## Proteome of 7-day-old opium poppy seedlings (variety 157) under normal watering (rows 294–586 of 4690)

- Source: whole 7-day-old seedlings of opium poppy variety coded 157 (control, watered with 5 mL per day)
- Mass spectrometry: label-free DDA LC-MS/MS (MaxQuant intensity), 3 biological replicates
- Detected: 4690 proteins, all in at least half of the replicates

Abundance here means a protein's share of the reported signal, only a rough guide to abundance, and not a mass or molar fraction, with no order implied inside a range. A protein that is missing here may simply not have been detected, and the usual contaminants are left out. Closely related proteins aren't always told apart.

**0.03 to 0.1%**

| Gene | Protein name |
| --- | --- |
| C5167_000275 | Dehydroascorbate reductase |
| C5167_000458 | Protein disulfide-isomerase |
| C5167_000604 | ATP synthase subunit d, mitochondrial |
| C5167_000866 | Galactose mutarotase N-terminal barrel domain-containing protein |
| C5167_001466 | methionine adenosyltransferase |
| C5167_001471 | Epimerase domain-containing protein |
| C5167_001513 | Adenosine kinase |
| C5167_001650 | DUF642 domain-containing protein |
| C5167_001675 | ATP synthase subunit O, mitochondrial |
| C5167_001928 | Uncharacterized protein |
| C5167_002106 | Methylenetetrahydrofolate reductase |
| C5167_002197 | Superoxide dismutase |
| C5167_002277 | Clathrin heavy chain |
| C5167_002322 | [Acyl-carrier-protein] S-malonyltransferase |
| C5167_002405 | Uroporphyrinogen decarboxylase |
| C5167_002437 | SOR_SNZ domain-containing protein |
| C5167_003238 | Elongation factor 1-alpha |
| C5167_003258 | Phosphoserine aminotransferase |
| C5167_003426 | AIG1-type G domain-containing protein |
| C5167_003506 | 40S ribosomal protein S25 |
| C5167_003551 | Magnesium-protoporphyrin IX monomethyl ester (oxidative) cyclase |
| C5167_003614 | PspA/IM30 family protein |
| C5167_003637 | Alpha-1,4 glucan phosphorylase |
| C5167_003867 | Formyltetrahydrofolate synthetase |
| C5167_003874 | Lipase_GDSL domain-containing protein |
| C5167_003887 | Lipoxygenase |
| C5167_004736 | TRASH domain-containing protein |
| C5167_004975 | Citrulline--aspartate ligase |
| C5167_005248 | Ribosomal protein L35Ae |
| C5167_005263 | 40S ribosomal protein S24 |
| C5167_005295 | S1-like domain-containing protein |
| C5167_005336 | Protein kinase domain-containing protein |
| C5167_005515 | PfkB domain-containing protein |
| C5167_005829 | UDP-glucose 6-dehydrogenase |
| C5167_005961 | V-type proton ATPase subunit D |
| C5167_006068 | Uncharacterized protein |
| C5167_006149 | Ribosomal_L18e/L15P domain-containing protein |
| C5167_006455 | Aldedh domain-containing protein |
| C5167_006645 | Large ribosomal subunit protein bL27c |
| C5167_006828 | ANK_REP_REGION domain-containing protein |
| C5167_006850 | Calnexin homolog |
| C5167_006966 | V-type proton ATPase subunit C |
| C5167_007096 | Ribosomal protein L15 |
| C5167_007136 | ATP synthase subunit gamma |
| C5167_008105 | Aspartate-semialdehyde dehydrogenase |
| C5167_008297 | AAI domain-containing protein |
| C5167_008390 | ATP synthase delta chain, chloroplastic |
| C5167_008615 | Ribosomal_L16 domain-containing protein |
| C5167_009339 | aconitate hydratase |
| C5167_009370 | Lactoylglutathione lyase |
| C5167_009378 | L-ascorbate oxidase |
| C5167_009505 | MO25-like protein At5g47540 |
| C5167_010018 | Mitochondrial outer membrane protein porin 2-like |
| C5167_010180 | Thioredoxin domain-containing protein |
| C5167_010330 | Sulfate adenylyltransferase |
| C5167_010439 | Aquaporin |
| C5167_010448 | SKP1-like protein |
| C5167_011036 | NmrA domain-containing protein |
| C5167_011189 | UDP-glucose 4,6-dehydratase |
| C5167_011257 | CSC1/OSCA1-like 7TM region domain-containing protein |
| C5167_011301 | Plasma membrane-associated cation-binding protein 1 |
| C5167_011511 | Biotin carboxylase |
| C5167_011587 | Glutathione transferase |
| C5167_012015 | Ribosomal protein L19 |
| C5167_012262 | Aldedh domain-containing protein |
| C5167_012306 | Monocopper oxidase-like protein SKU5 |
| C5167_012308 | Transaldolase |
| C5167_012760 | Ribosomal_S17_N domain-containing protein |
| C5167_013364 | 30S ribosomal protein S13, chloroplastic |
| C5167_013601 | 40S ribosomal protein S15 |
| C5167_013954 | Ras-related protein Rab7 |
| C5167_014063 | Peptidyl-prolyl cis-trans isomerase |
| C5167_014089 | L-ascorbate peroxidase |
| C5167_014288 | Phytocyanin domain-containing protein |
| C5167_014778 | Translation elongation factor P/YeiP central domain-containing protein |
| C5167_015022 | CBS domain-containing protein |
| C5167_015083 | ATP-dependent Clp protease proteolytic subunit |
| C5167_015096 | dihydrolipoyl dehydrogenase |
| C5167_015422 | Nucleoside diphosphate kinase |
| C5167_015851 | Chlorophyll a-b binding protein, chloroplastic |
| C5167_016859 | Ferredoxin--nitrite reductase, chloroplastic |
| C5167_016898 | Polyadenylate-binding protein |
| C5167_017088 | ATP citrate synthase |
| C5167_017370 | DUF3700 domain-containing protein |
| C5167_017721 | Fibronectin type III-like domain-containing protein |
| C5167_017740 | Annexin |
| C5167_017955 | Aminopeptidase |
| C5167_018043 | RanBD1 domain-containing protein |
| C5167_018115 | Small ribosomal subunit protein uS4c |
| C5167_018151 | Nucleosome assembly protein |
| C5167_018258 | Large ribosomal subunit protein eL22 |
| C5167_018497 | Lipase_GDSL domain-containing protein |
| C5167_018672 | Glyoxalase I |
| C5167_019273 | Phosphoglycolate phosphatase |
| C5167_019421 | Translocon at the inner envelope membrane of chloroplasts 214 |
| C5167_019668 | Aspartate aminotransferase |
| C5167_019893 | NADH:flavin oxidoreductase/NADH oxidase N-terminal domain-containing protein |
| C5167_019924 | Alpha-MPP |
| C5167_020171 | Large ribosomal subunit protein eL22 |
| C5167_020454 | N-acetyl-glutamate semialdehyde dehydrogenase |
| C5167_020778 | Ribosome-recycling factor, chloroplastic |
| C5167_020999 | Ribosomal_S3_C domain-containing protein |
| C5167_021183 | Threonine synthase |
| C5167_021331 | Chlorophyll a-b binding protein, chloroplastic |
| C5167_022167 | Ribonuclease |
| C5167_022374 | Chlorophyll a-b binding protein, chloroplastic |
| C5167_022682 | Nodulin-related protein 1 |
| C5167_022809 | 6-phosphogluconate dehydrogenase, decarboxylating |
| C5167_022832 | Coproporphyrinogen oxidase |
| C5167_022876 | 60S ribosomal protein L27 |
| C5167_023375 | PDZ domain-containing protein |
| C5167_023466 | PABS domain-containing protein |
| C5167_023479 | Bet_v_1 domain-containing protein |
| C5167_024363 | Gp_dh_N domain-containing protein |
| C5167_024383 | Rieske domain-containing protein |
| C5167_024654 | Peptidase A1 domain-containing protein |
| C5167_024796 | 40S ribosomal protein S26 |
| C5167_025247 | Ribosomal protein L7Ae/L30e/S12e/Gadd45 domain-containing protein |
| C5167_032097 | Acetohydroxy-acid reductoisomerase |
| C5167_032165 | Phosphoenolpyruvate carboxylase |
| C5167_032186 | Photosystem I reaction center subunit V, chloroplastic |
| C5167_033234 | Protein HHL1, chloroplastic |
| C5167_033419 | Ribosomal protein L22 |
| C5167_033532 | Chorismate synthase |
| C5167_033684 | CobW C-terminal domain-containing protein |
| C5167_033990 | Glucan endo-1,3-beta-D-glucosidase |
| C5167_034507 | Protein SIEVE ELEMENT OCCLUSION B |
| C5167_034508 | RRM domain-containing protein |
| C5167_034530 | Ribosomal protein L13a |
| C5167_034717 | Pyruvate kinase |
| C5167_034828 | Secoisolariciresinol dehydrogenase |
| C5167_037057 | Bulb-type lectin domain-containing protein |
| C5167_038386 | Beta-ketoacyl-[acyl-carrier-protein] synthase I |
| C5167_039070 | 40S ribosomal protein S8 |
| C5167_039110 | Peptidylprolyl isomerase |
| C5167_039210 | Peroxidase |
| C5167_039499 | S5 DRBM domain-containing protein |
| C5167_039514 | Small ribosomal subunit protein bS20c |
| C5167_039540 | Photosystem II protein D1 |
| C5167_039812 | PKS_ER domain-containing protein |
| C5167_040166 | Peptidylprolyl isomerase |
| C5167_040203 | VOC domain-containing protein |
| C5167_040578 | Peptidylprolyl isomerase |
| C5167_040673 | LRRNT_2 domain-containing protein |
| C5167_040961 | Uncharacterized protein |
| C5167_041047 | 60S ribosomal protein L37a |
| C5167_041065 | HABP4_PAI-RBP1 domain-containing protein |
| C5167_041117 | Ribosomal_L18e/L15P domain-containing protein |
| C5167_041152 | Peptidylprolyl isomerase |
| C5167_042531 | glutathione transferase |
| C5167_042556 | Adenylate kinase |
| C5167_042677 | Diadenosine tetraphosphate synthetase |
| C5167_042783 | Succinate--CoA ligase |
| C5167_043168 | Ras-related protein RABA1f |
| C5167_043308 | Large ribosomal subunit protein uL6c |
| C5167_043316 | Large ribosomal subunit protein eL22 |
| C5167_043760 | Cytochrome b559 subunit alpha |
| C5167_044499 | Uncharacterized protein |
| C5167_044509 | 6-phosphogluconate dehydrogenase NADP-binding domain-containing protein |
| C5167_044513 | Uncharacterized protein |
| C5167_045295 | Protein TIC110, chloroplastic |
| C5167_045641 | Uncharacterized protein |
| C5167_045822 | Assimilatory sulfite reductase (ferredoxin) |
| C5167_046014 | PsbP domain-containing protein |
| C5167_046252 | HP domain-containing protein |
| C5167_046282 | Beta-glucosidase |
| C5167_046330 | Large ribosomal subunit protein uL10c |
| C5167_046739 | Uncharacterized protein |
| C5167_046791 | Ribosomal protein L29 |
| C5167_046847 | Ribosomal protein |
| C5167_047142 | Large ribosomal subunit protein uL4c |
| C5167_047423 | RRM domain-containing protein |
| C5167_047507 | 30S ribosomal protein S6 alpha, chloroplastic |
| C5167_047723 | PsbP domain-containing protein |
| C5167_047827 | Reticulon-like protein |
| C5167_047860 | Peroxidase |
| C5167_047869 | WHy domain-containing protein |
| C5167_048218 | glutathione transferase |
| C5167_048575 | Phosphoglucomutase (alpha-D-glucose-1,6-bisphosphate-dependent) |
| C5167_048578 | PGR5-like protein 1A, chloroplastic |
| C5167_048834 | STI1 domain-containing protein |
| C5167_049483 | ACB domain-containing protein |
| C5167_049484 | ATP-dependent Clp protease proteolytic subunit |
| C5167_049575 | PAP_fibrillin domain-containing protein |
| C5167_049703 | Aspartate aminotransferase |
| C5167_049996 | Lil3 protein |
| C5167_050230 | Rhodanese domain-containing protein |
| C5167_050452 | Nascent polypeptide-associated complex subunit beta |
| C5167_051050 | 30S ribosomal protein S17, chloroplastic |
| PFP-ALPHA | Pyrophosphate--fructose 6-phosphate 1-phosphotransferase subunit alpha |
| rps8 | 30S ribosomal protein S8, chloroplastic |

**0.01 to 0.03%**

| Symbol | Description |
| --- | --- |
| C5167_000767 | Phosphogluconate dehydrogenase (NADP(+)-dependent, decarboxylating) |
| C5167_001523 | Proteasome subunit alpha type |
| C5167_001616 | ADP/ATP translocase |
| C5167_002011 | CCT-theta |
| C5167_002200 | Large ribosomal subunit protein bL17c |
| C5167_002394 | Peroxidase |
| C5167_002482 | Eukaryotic translation initiation factor 3 subunit F |
| C5167_002488 | Peptidyl-prolyl cis-trans isomerase |
| C5167_003211 | Fructose-bisphosphate aldolase |
| C5167_003390 | Proteasome subunit alpha type |
| C5167_004406 | Glutathione peroxidase |
| C5167_004431 | HATPase_c domain-containing protein |
| C5167_004598 | BAHD acyltransferase |
| C5167_004824 | Remorin C-terminal domain-containing protein |
| C5167_005046 | Clp_N domain-containing protein |
| C5167_005199 | Peptidase_M3 domain-containing protein |
| C5167_005230 | Delta(24)-sterol reductase |
| C5167_005302 | Bet_v_1 domain-containing protein |
| C5167_005574 | H15 domain-containing protein |
| C5167_005960 | Aspartate--tRNA ligase |
| C5167_006375 | Pyruvate dehydrogenase E1 component subunit alpha |
| C5167_006430 | Peptidase A1 domain-containing protein |
| C5167_006516 | Cytochrome b |
| C5167_006940 | Pyruvate dehydrogenase E1 component subunit beta |
| C5167_008681 | T-complex protein 1 subunit delta |
| C5167_010128 | NmrA-like domain-containing protein |
| C5167_010264 | Aldo_ket_red domain-containing protein |
| C5167_010356 | Tubulin domain-containing protein |
| C5167_010761 | Small ribosomal subunit protein uS9c |
| C5167_011225 | Actin |
| C5167_011454 | Uncharacterized protein |
| C5167_011519 | Photosystem I reaction center subunit psaK, chloroplastic |
| C5167_011588 | Glutathione transferase |
| C5167_012866 | Uncharacterized protein |
| C5167_012927 | Glutamate decarboxylase |
| C5167_013226 | Ribosomal protein L13 |
| C5167_013425 | Proteasome subunit alpha type |
| C5167_014120 | Proteasome subunit alpha type |
| C5167_014259 | Glutaredoxin-dependent peroxiredoxin |
| C5167_014491 | Proteasome subunit beta |
| C5167_015613 | Extensin_2 domain-containing protein |
| C5167_016957 | Methyltransferase |
| C5167_017245 | Protoporphyrinogen oxidase |
| C5167_017389 | SAM_MPBQ_MSBQ_MT domain-containing protein |
| C5167_017486 | Cytochrome P450 |
| C5167_017562 | Large ribosomal subunit protein uL29c |
| C5167_017570 | Tubulin alpha chain |
| C5167_017607 | Inorganic diphosphatase |
| C5167_017759 | Cytochrome c oxidase subunit |
| C5167_020542 | Adenylyl cyclase-associated protein |
| C5167_020762 | 40S ribosomal protein S24 |
| C5167_020967 | AAA domain-containing protein |
| C5167_021735 | NTF2 domain-containing protein |
| C5167_022552 | CCT-alpha |
| C5167_023195 | Ribosomal protein L32e |
| C5167_023248 | Small ribosomal subunit protein uS2c |
| C5167_023636 | Uncharacterized protein |
| C5167_024457 | Aspartokinase |
| C5167_024652 | Glucose-6-phosphate isomerase |
| C5167_024775 | Non-specific lipid-transfer protein |
| C5167_024825 | Germin-like protein |
| C5167_031656 | Cupin type-1 domain-containing protein |
| C5167_032135 | Peptidase A1 domain-containing protein |
| C5167_032694 | Large ribosomal subunit protein uL11c |
| C5167_032815 | AAA domain-containing protein |
| C5167_033402 | Thylakoid membrane protein slr0575 |
| C5167_033763 | Pyruvate kinase |
| C5167_034106 | Puromycin-sensitive aminopeptidase |
| C5167_034941 | PCI domain-containing protein |
| C5167_035224 | LRRNT_2 domain-containing protein |
| C5167_036485 | S-(hydroxymethyl)glutathione dehydrogenase |
| C5167_036544 | Obg-like ATPase 1 |
| C5167_037179 | Lysine--tRNA ligase |
| C5167_037651 | Coatomer subunit alpha |
| C5167_037656 | V-type proton ATPase subunit a |
| C5167_037714 | H15 domain-containing protein |
| C5167_037726 | Ribosomal_S10 domain-containing protein |
| C5167_037930 | PCI domain-containing protein |
| C5167_038005 | CCT-beta |
| C5167_038007 | L-ascorbate oxidase |
| C5167_040210 | Uncharacterized protein |
| C5167_040543 | PfkB domain-containing protein |
| C5167_040658 | Tyrosinase_Cu-bd domain-containing protein |
| C5167_043302 | 3-hydroxyacyl-CoA dehydrogenase |
| C5167_043369 | Methenyltetrahydrofolate cyclohydrolase |
| C5167_043560 | Pentose-5-phosphate 3-epimerase |
| C5167_044120 | RNA helicase |
| C5167_045348 | Delta-aminolevulinic acid dehydratase |
| C5167_045546 | 26S proteasome non-ATPase regulatory subunit 2 homolog |
| C5167_045605 | Proline-rich family protein |
| C5167_046239 | diaminopimelate decarboxylase |
| C5167_046603 | Water stress and hypersensitive response domain-containing protein |
| C5167_046860 | SRP54 domain-containing protein |
| C5167_047055 | Tubulin domain-containing protein |
| C5167_047311 | Peptidase_M24 domain-containing protein |
| C5167_048187 | CYTB_NTER domain-containing protein |
| C5167_048354 | Carbamoyl-phosphate synthase (glutamine-hydrolyzing) |
| C5167_048468 | Phosphomannomutase |
| C5167_048953 | Glutathione reductase |
| C5167_050543 | Proteasome subunit alpha type |
| PFP-BETA | Pyrophosphate--fructose 6-phosphate 1-phosphotransferase subunit beta |
| THI1 | Thiamine thiazole synthase, chloroplastic |